## 3-Methylcrotonylglycine

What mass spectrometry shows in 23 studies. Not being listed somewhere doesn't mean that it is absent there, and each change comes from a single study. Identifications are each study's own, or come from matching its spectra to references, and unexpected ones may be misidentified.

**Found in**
• blood serum (Mus musculus): 6 studies
• urine (Homo sapiens): 3 studies
• blood plasma (Mus musculus): 3 studies
• blood plasma (Homo sapiens): 2 studies
• liver (Mus musculus): 2 studies
• liver (Macaca fascicularis): 1 study
• blood serum (Macaca fascicularis): 1 study
• hepatic portal vein serum (Macaca fascicularis): 1 study
• brain (Mus musculus): 1 study
• blood plasma (Mus musculus with Plasmodium chabaudi): 1 study
• cecum (Mus musculus with Escherichia coli): 1 study
• CD8+ T cells (Mus musculus): 1 study
• urine (Rattus norvegicus): 1 study
• blood plasma (Rattus norvegicus): 1 study

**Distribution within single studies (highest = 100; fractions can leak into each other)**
• Mus musculus: olfactory bulb 100, hypothalamus 82, cerebral cortex 76, midbrain 73, down to pons 25

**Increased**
• 8% hypoxia for 2 days vs normoxia, in serum of mice: 1.6-fold (n=8)

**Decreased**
• high-fat high-sugar diet vs chow diet control, in peripheral blood serum of aged male cynomolgus macaques: 2.7-fold (n=3)
• G6pd knockout vs G6pd control, in activated splenic naive CD8+ T cells from male C57BL/6J mice, cultured with anti-CD3, anti-CD28 and IL-2 for 24 h: 9.4-fold (n=3)